**Host proteins co-purifying with HA-tagged SARS-CoV ORF6 in human A549 lung cells**

Human A549 lung adenocarcinoma cells were transduced with a lentivirus expressing the SARS-CoV accessory protein ORF6 fused to an HA tag. ORF6 was then pulled down with anti-HA beads and compared with pull-downs of unrelated HA-tagged control proteins. ORF6 is a small membrane-associated protein that helps the virus evade the interferon response by interfering with transport through the nuclear pore.

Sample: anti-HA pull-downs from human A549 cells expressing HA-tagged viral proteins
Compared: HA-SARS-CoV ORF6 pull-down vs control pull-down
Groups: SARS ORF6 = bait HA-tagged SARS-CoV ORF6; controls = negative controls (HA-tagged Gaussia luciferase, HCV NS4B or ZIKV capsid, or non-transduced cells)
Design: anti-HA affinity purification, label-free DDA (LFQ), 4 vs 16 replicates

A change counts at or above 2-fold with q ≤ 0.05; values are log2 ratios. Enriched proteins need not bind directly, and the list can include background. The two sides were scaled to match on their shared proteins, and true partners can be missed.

Of 2384 proteins tested, 4 were enriched.

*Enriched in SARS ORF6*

| gene | protein id | protein | log2 ratio | consistent replicates |
| --- | --- | --- | --- | --- |
| RAE1 | P78406 | mRNA export factor RAE1 | +2.4 | 4/4 |

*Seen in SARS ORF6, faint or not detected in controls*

| symbol | accession | name | replicates detected |
| --- | --- | --- | --- |
| TPCN1 | Q9ULQ1 | Two pore channel protein 1 | 4/4 |
| NUP153 | P49790 | Nuclear pore complex protein Nup153 | 4/4 |
| LDAF1 | Q96B96 | Lipid droplet assembly factor 1 | 4/4 |

RAE1, an mRNA export factor, and the nuclear pore protein NUP153 co-purify with ORF6, in line with its known action at the nuclear pore.